## fliG Flagellar motor switch protein FliG, Escherichia coli

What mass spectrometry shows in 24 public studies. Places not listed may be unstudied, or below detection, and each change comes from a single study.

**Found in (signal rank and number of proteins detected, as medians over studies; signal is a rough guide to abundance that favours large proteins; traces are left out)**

cultured cells: no. 1000 of 1900 (19 studies, middle half 590 to 1200)
biofilm: no. 1400 of 2400 (1 study)

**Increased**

periplasmic hGH production (DsbA signal peptide) vs empty vector [Escherichia coli W3110 Δrha cells carrying a rhamnose-inducible expression vector, grown in LB]: 2x (n=3)
periplasmic hGH production (Hbp signal peptide) vs empty vector [Escherichia coli W3110 Δrha cells carrying a rhamnose-inducible expression vector, grown in LB]: 1.7x (n=3)
periplasmic hGH production (OmpA signal peptide) vs empty vector [Escherichia coli W3110 Δrha cells carrying a rhamnose-inducible expression vector, grown in LB]: 1.7x (n=3)
hfq deletion vs wild type [Escherichia coli K-12 MG1655 cells grown in Gutnick minimal medium and nitrogen-starved for 24 h]: 6x (n=3)
nitroxoline-resistant mutant M7 vs wild type [Escherichia coli ATCC 25922 grown to early stationary phase in Mueller-Hinton broth]: 2.4x (n=4)
recA deletion vs wild type, both treated with ciprofloxacin [Escherichia coli ATCC 25922 cultures in LB medium]: 1.5x (n=6)
mnmA deletion vs wild type [Escherichia coli BW25113 cells grown anaerobically in LB with nitrate]: 2.1x (n=3)

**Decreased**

fur ryhB double deletion vs wild type, aerobic growth [uropathogenic Escherichia coli CFT073 cells grown in MOPS glucose minimal medium]: 3.1x (n=3)
tolC ybjP double deletion vs wild type, exponential phase [Escherichia coli BW25113 cells grown in Mueller Hinton broth, exponential phase]: 38x (n=3)